glnQ (Glutamine transport ATP-binding protein), Bordetella pertussis [Q7VXZ5]

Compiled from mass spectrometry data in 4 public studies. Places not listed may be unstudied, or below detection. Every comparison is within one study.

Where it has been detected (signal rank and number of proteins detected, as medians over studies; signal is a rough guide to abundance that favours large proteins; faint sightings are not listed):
  cultured cells — no. 700 of 1500 (4 studies, 530 to 830)

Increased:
  Bordetella pertussis Tohama I cultured in Steiner-Scholte medium; hfq deletion vs wild type, both in iron-replete medium: 1.6x (n=4)
  Bordetella pertussis Tohama I cultured in Steiner-Scholte medium; hfq deletion vs wild type, both in iron-depleted medium: 3.6x (n=4)

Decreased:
  Bordetella pertussis Tohama I cultured in Steiner-Scholte medium; iron-depleted vs iron-replete medium, wild type: 1.8x (n=4)